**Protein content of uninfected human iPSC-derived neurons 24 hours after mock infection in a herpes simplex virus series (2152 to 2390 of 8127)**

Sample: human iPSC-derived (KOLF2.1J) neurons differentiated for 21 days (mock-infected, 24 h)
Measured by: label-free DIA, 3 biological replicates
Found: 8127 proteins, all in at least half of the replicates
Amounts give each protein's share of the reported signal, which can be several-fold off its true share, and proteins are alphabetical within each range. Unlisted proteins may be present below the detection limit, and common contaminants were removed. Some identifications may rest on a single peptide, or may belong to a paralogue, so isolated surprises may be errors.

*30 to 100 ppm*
gene	protein_id	description
AAGAB	Q6PD74	Alpha- and gamma-adaptin-binding protein p34
AARS2	Q5JTZ9	Alanine--tRNA ligase, mitochondrial
ABI1	Q8IZP0	Abl interactor 1
ACBD3	Q9H3P7	Golgi resident protein GCP60
AGTPBP1	Q9UPW5	Cytosolic carboxypeptidase 1
AK2	P54819	Adenylate kinase 2, mitochondrial
ALG9	Q9H6U8	Alpha-1,2-mannosyltransferase ALG9
AMPH	P49418	Amphiphysin
ANXA7	P20073	Annexin A7
APLP2	Q06481	Amyloid beta precursor like protein 2
APOOL	Q6UXV4	MICOS complex subunit MIC27
ARHGAP21	Q5T5U3	Rho GTPase-activating protein 21
ARMT1	Q9H993	Damage-control phosphatase ARMT1
ARSA	P15289	Arylsulfatase A
ARSB	P15848	Arylsulfatase B
ARVCF	O00192	Splicing regulator ARVCF
ASAP1	Q9ULH1	Arf-GAP with SH3 domain, ANK repeat and PH domain-containing protein 1
ATG3	Q9NT62	Ubiquitin-like-conjugating enzyme ATG3
ATG4B	Q9Y4P1	Cysteine protease ATG4B
ATP2B4	P23634	Plasma membrane calcium-transporting ATPase 4
ATP5F1D	P30049	ATP synthase F(1) complex subunit delta, mitochondrial
BAZ1B	Q9UIG0	Tyrosine-protein kinase BAZ1B
BCL7B/BCL7C/BCL7A	Q9BQE9	B-cell CLL/lymphoma 7 protein family member B
BMP2K/AAK1	Q9NSY1	BMP-2-inducible protein kinase
BTBD17	A6NE02	BTB/POZ domain-containing protein 17
C11orf54	Q9H0W9	Ester hydrolase C11orf54
CACNA2D2	Q9NY47	Voltage-dependent calcium channel subunit alpha-2/delta-2
CACNB3	P54284	Voltage-dependent L-type calcium channel subunit beta-3
CADM1	Q9BY67	Cell adhesion molecule 1
CADM4	Q8NFZ8	Cell adhesion molecule 4
CAMK2A	Q9UQM7	Calcium/calmodulin-dependent protein kinase type II subunit alpha
CAMSAP2	Q08AD1	Calmodulin-regulated spectrin-associated protein 2
CAMSAP3	Q9P1Y5	Calmodulin-regulated spectrin-associated protein 3
CAPN5	O15484	Calpain-5
CCAR1	Q8IX12	Cell division cycle and apoptosis regulator protein 1
CDC5L	Q99459	Cell division cycle 5-like protein
CHCHD3	Q9NX63	MICOS complex subunit MIC19
CHMP3	Q9Y3E7	Charged multivesicular body protein 3
CHMP7	Q8WUX9	Charged multivesicular body protein 7
CHN1	P15882	N-chimaerin
CLGN	O14967	Calmegin
CLPP	Q16740	ATP-dependent Clp protease proteolytic subunit, mitochondrial
CMIP	Q8IY22	C-Maf-inducing protein
COX20	Q5RI15	Cytochrome c oxidase assembly protein COX20, mitochondrial
CPD	O75976	Carboxypeptidase D
CPOX	P36551	Oxygen-dependent coproporphyrinogen-III oxidase, mitochondrial
CSNK1E	P49674	Casein kinase I isoform epsilon
DAB2IP	Q5VWQ8	Disabled homolog 2-interacting protein
DBT	P11182	Lipoamide acyltransferase component of branched-chain alpha-keto acid dehydrogenase complex, mitochondrial
DDI2	Q5TDH0	Protein DDI1 homolog 2
DIS3	Q9Y2L1	Exosome complex exonuclease RRP44
DMTN	Q08495	Dematin
DNAJC8	O75937	DnaJ homolog subfamily C member 8
DRG1	Q9Y295	Developmentally-regulated GTP-binding protein 1
DRG2	P55039	Developmentally-regulated GTP-binding protein 2
DST	Q03001	Dystonin
EEFSEC	P57772	Selenocysteine-specific elongation factor
ELOVL5	Q9NYP7	Very long chain fatty acid elongase 5
EMC3	Q9P0I2	ER membrane protein complex subunit 3
EPHB3	P54753	Ephrin type-B receptor 3
EPS15L1	Q9UBC2	Epidermal growth factor receptor substrate 15-like 1
ERI3	O43414	ERI1 exoribonuclease 3
ERLIN1	O75477	Erlin-1
EXOC1	Q9NV70	Exocyst complex component 1
EXOC8	Q8IYI6	Exocyst complex component 8
EXOSC4	Q9NPD3	Exosome complex component RRP41
FBXO41	Q8TF61	F-box only protein 41
FKBP8	Q14318	Peptidyl-prolyl cis-trans isomerase FKBP8
FNTB	P49356	Protein farnesyltransferase subunit beta
GALK1	P51570	Galactokinase
GALNT2	Q10471	Polypeptide N-acetylgalactosaminyltransferase 2
GBA1	P04062	Lysosomal acid glucosylceramidase
GLDC	P23378	Glycine dehydrogenase (decarboxylating), mitochondrial
GMPPA	Q96IJ6	Mannose-1-phosphate guanylyltransferase regulatory subunit alpha
GMPR2	Q9P2T1	GMP reductase 2
GRK5	P34947	G protein-coupled receptor kinase 5
GRM2	Q14416	Metabotropic glutamate receptor 2
GSN	P06396	Gelsolin
GTF2F2	P13984	General transcription factor IIF subunit 2
GTPBP4	Q9BZE4	GTP-binding protein 4
HCFC1	P51610	Host cell factor 1
HERC4	Q5GLZ8	Probable E3 ubiquitin-protein ligase HERC4
HIBADH	P31937	3-hydroxyisobutyrate dehydrogenase, mitochondrial
HINT2	Q9BX68	Adenosine 5'-monophosphoramidase HINT2
HMGN4	O00479	High mobility group nucleosome-binding domain-containing protein 4
HSPBP1	Q9NZL4	Hsp70-binding protein 1
HTRA3/HTRA2	P83110	Serine protease HTRA3
IDH3B	O43837	Isocitrate dehydrogenase [NAD] subunit beta, mitochondrial
ILK	Q13418	Scaffold protein ILK
IMPDH1	P20839	Inosine-5'-monophosphate dehydrogenase 1
IQSEC1	Q6DN90	IQ motif and SEC7 domain-containing protein 1
ITSN1	Q15811	Intersectin-1
JUP	P14923	Junction plakoglobin
KDELR1	P24390	ER lumen protein-retaining receptor 1
KIF16B	Q96L93	Kinesin-like protein KIF16B
KIFAP3/UFL1	Q92845	Kinesin-associated protein 3
KPNA1	P52294	Importin subunit alpha-5
LDAH	Q9H6V9	Lipid droplet-associated hydrolase
LMAN2L	Q9H0V9	VIP36-like protein
LRPAP1	P30533	Alpha-2-macroglobulin receptor-associated protein
LRRFIP1	Q32MZ4	Leucine-rich repeat flightless-interacting protein 1
LRSAM1	Q6UWE0	E3 ubiquitin-protein ligase LRSAM1
MAPK10	P53779	Mitogen-activated protein kinase 10
MAPK12	P53778	Mitogen-activated protein kinase 12
MAST1	Q9Y2H9	Microtubule-associated serine/threonine-protein kinase 1
MAT2B	Q9NZL9	Methionine adenosyltransferase 2 subunit beta
MB21D2	Q8IYB1	Nucleotidyltransferase MB21D2
ME3	Q16798	NADP-dependent malic enzyme, mitochondrial
MRPL13	Q9BYD1	Large ribosomal subunit protein uL13m
MRPL18	Q9H0U6	Large ribosomal subunit protein uL18m
MRPL4	Q9BYD3	Large ribosomal subunit protein uL4m
MRPL44	Q9H9J2	Large ribosomal subunit protein mL44
MRPL45	Q9BRJ2	Large ribosomal subunit protein mL45
MRPL46	Q9H2W6	Large ribosomal subunit protein mL46
MRPS14	O60783	Small ribosomal subunit protein uS14m
MRPS16	Q9Y3D3	Small ribosomal subunit protein bS16m
MRPS23	Q9Y3D9	Small ribosomal subunit protein mS23
MRPS27	Q92552	Small ribosomal subunit protein mS27
MRPS5	P82675	Small ribosomal subunit protein uS5m
MRPS7	Q9Y2R9	Small ribosomal subunit protein uS7m
MT-ND2	P03891	NADH-ubiquinone oxidoreductase chain 2
MTMR1	Q13613	Phosphatidylinositol-3-phosphate phosphatase MTMR1
MTREX	P42285	Exosome RNA helicase MTR4
MVB12B	Q9H7P6	Multivesicular body subunit 12B
NAA10	P41227	N-alpha-acetyltransferase 10
NCBP2	P52298	Nuclear cap-binding protein subunit 2
NDUFA5	Q16718	NADH dehydrogenase [ubiquinone] 1 alpha subcomplex subunit 5
NDUFA7	O95182	NADH dehydrogenase [ubiquinone] 1 alpha subcomplex subunit 7
NDUFAB1	O14561	Acyl carrier protein, mitochondrial
NDUFB5	O43674	NADH dehydrogenase [ubiquinone] 1 beta subcomplex subunit 5, mitochondrial
NDUFS8	O00217	NADH dehydrogenase [ubiquinone] iron-sulfur protein 8, mitochondrial
NECAB2	Q7Z6G3	N-terminal EF-hand calcium-binding protein 2
NIT2	Q9NQR4	Omega-amidase NIT2
NOLC1	Q14978	Nucleolar and coiled-body phosphoprotein 1
NRDC	O43847	Nardilysin
NRXN1	Q9ULB1	Neurexin-1
NTM	Q9P121	Neurotrimin
NUDT2	P50583	Bis(5'-nucleosyl)-tetraphosphatase [asymmetrical]
NUMA1	Q14980	Nuclear mitotic apparatus protein 1
OCRL	Q01968	Inositol polyphosphate 5-phosphatase OCRL
OSBPL11	Q9BXB4	Oxysterol-binding protein-related protein 11
PANX1	Q96RD7	Pannexin-1
PC	P11498	Pyruvate carboxylase, mitochondrial
PES1	O00541	Pescadillo homolog
PFDN1	O60925	Prefoldin subunit 1
PGM3	O95394	Phosphoacetylglucosamine mutase
PIGU	Q9H490	GPI-anchor transamidase component PIGU
PIP4K2A	P48426	Phosphatidylinositol 5-phosphate 4-kinase type-2 alpha
PIP5K1C	O60331	Phosphatidylinositol 4-phosphate 5-kinase type-1 gamma
PITPNB	P48739	Phosphatidylinositol transfer protein beta isoform
PITPNM1	O00562	Membrane-associated phosphatidylinositol transfer protein 1
PLCD1	P51178	1-phosphatidylinositol 4,5-bisphosphate phosphodiesterase delta-1
PLEKHA5	Q9HAU0	Pleckstrin homology domain-containing family A member 5
PLXNB1	O43157	Plexin-B1
POLR2C	P19387	DNA-directed RNA polymerase II subunit RPB3
PON1	P27169	Serum paraoxonase/arylesterase 1
PPM1G	O15355	Protein phosphatase 1G
PPP1R9B	Q96SB3	Neurabin-2
PPP6R3	Q5H9R7	Serine/threonine-protein phosphatase 6 regulatory subunit 3
PRKAA1	Q13131	5'-AMP-activated protein kinase catalytic subunit alpha-1
PRKAB1	Q9Y478	5'-AMP-activated protein kinase subunit beta-1
PRKAR1A	P10644	cAMP-dependent protein kinase type I-alpha regulatory subunit
PRMT2	P55345	Protein arginine N-methyltransferase 2
PRRT2	Q7Z6L0	Proline-rich transmembrane protein 2
PSPH	P78330	Phosphoserine phosphatase
PTP4A1	Q93096	Protein tyrosine phosphatase type IVA 1
RAE1	P78406	mRNA export factor RAE1
RAP1A	P62834	Ras-related protein Rap-1A
RBM17	Q96I25	Splicing factor 45
REPS1	Q96D71	RalBP1-associated Eps domain-containing protein 1
RFK	Q969G6	Riboflavin kinase
RMND1	Q9NWS8	Required for meiotic nuclear division protein 1 homolog
RPA3	P35244	Replication protein A 14 kDa subunit
RPS6KB1	P23443	Ribosomal protein S6 kinase beta-1
RRP12	Q5JTH9	RRP12-like protein
RUFY2	Q8WXA3	RUN and FYVE domain-containing protein 2
SACS	Q9NZJ4	Sacsin
SCAMP1	O15126	Secretory carrier-associated membrane protein 1
SCD5	Q86SK9	Stearoyl-CoA desaturase 5
SCRN3	Q0VDG4	Secernin-3
SDHC	Q99643	Succinate dehydrogenase cytochrome b560 subunit, mitochondrial
SEC61B	P60468	Protein transport protein Sec61 subunit beta
SEMA4C	Q9C0C4	Semaphorin-4C
SEMA4D	Q92854	Semaphorin-4D
SF3A2	Q15428	Splicing factor 3A subunit 2
SFMBT1	Q9UHJ3	Scm-like with four MBT domains protein 1
SGIP1	Q9BQI5	SH3-containing GRB2-like protein 3-interacting protein 1
SHPK	Q9UHJ6	Sedoheptulokinase
SKP1	P63208	S-phase kinase-associated protein 1
SLC29A1	Q99808	Equilibrative nucleoside transporter 1
SLC5A6	Q9Y289	Sodium-dependent multivitamin transporter
SLC5A7	Q9GZV3	High affinity choline transporter 1
SLC8A2	Q9UPR5	Sodium/calcium exchanger 2
SLIRP	Q9GZT3	SRA stem-loop-interacting RNA-binding protein, mitochondrial
SLK	Q9H2G2	STE20-like serine/threonine-protein kinase
SMAD3/SMAD2	P84022	Mothers against decapentaplegic homolog 3
SMAP2	Q8WU79	Stromal membrane-associated protein 2
SMARCB1	Q12824	SWI/SNF-related matrix-associated actin-dependent regulator of chromatin subfamily B member 1
SNX27	Q96L92	Sorting nexin-27
SNX9	Q9Y5X1	Sorting nexin-9
SPAST	Q9UBP0	Spastin
SRPRB	Q9Y5M8	Signal recognition particle receptor subunit beta
STK24/STK26	Q9Y6E0	Serine/threonine-protein kinase 24
STX1A	Q16623	Syntaxin-1A
SULT4A1	Q9BR01	Sulfotransferase 4A1
TACC2	O95359	Transforming acidic coiled-coil-containing protein 2
TANC2	Q9HCD6	Protein TANC2
TENM4	Q6N022	Teneurin-4
THEM6	Q8WUY1	Protein THEM6
THSD7A	Q9UPZ6	Thrombospondin type-1 domain-containing protein 7A
THUMPD1	Q9NXG2	THUMP domain-containing protein 1
TIA1	P31483	Cytotoxic granule associated RNA binding protein TIA1
TMA7	Q9Y2S6	Translation machinery-associated protein 7
TMED4	Q7Z7H5	Transmembrane emp24 domain-containing protein 4
TMED8	Q6PL24	Protein TMED8
TOMM20	Q15388	Mitochondrial import receptor subunit TOM20 homolog
TRAPPC1	Q9Y5R8	Trafficking protein particle complex subunit 1
TRAPPC5	Q8IUR0	Trafficking protein particle complex subunit 5
TRIM36	Q9NQ86	E3 ubiquitin-protein ligase TRIM36
TTBK1	Q5TCY1	Tau-tubulin kinase 1
TTC5	Q8N0Z6	Tetratricopeptide repeat protein 5
TTC9	Q92623	Tetratricopeptide repeat protein 9A
U2SURP	O15042	U2 snRNP-associated SURP motif-containing protein
UBASH3A	P57075	Ubiquitin-associated and SH3 domain-containing protein A
UBE4B	O95155	Ubiquitin conjugation factor E4 B
UGDH	O60701	UDP-glucose 6-dehydrogenase
UNC5C	O95185	Netrin receptor UNC5C
UPF2	Q9HAU5	Regulator of nonsense transcripts 2
UQCC1	Q9NVA1	Ubiquinol-cytochrome c reductase complex assembly factor 1
UROD	P06132	Uroporphyrinogen decarboxylase
USP47	Q96K76	Ubiquitin carboxyl-terminal hydrolase 47
VPS13A	Q96RL7	Intermembrane lipid transfer protein VPS13A
VPS53	Q5VIR6	Vacuolar protein sorting-associated protein 53 homolog
VWA5A	O00534	von Willebrand factor A domain-containing protein 5A
WDR48	Q8TAF3	WD repeat-containing protein 48
WIPF2	Q8TF74	WAS/WASL-interacting protein family member 2
XPR1	Q9UBH6	Solute carrier family 53 member 1
XRN2	Q9H0D6	5'-3' exoribonuclease 2
ZNF638	Q14966	Zinc finger protein 638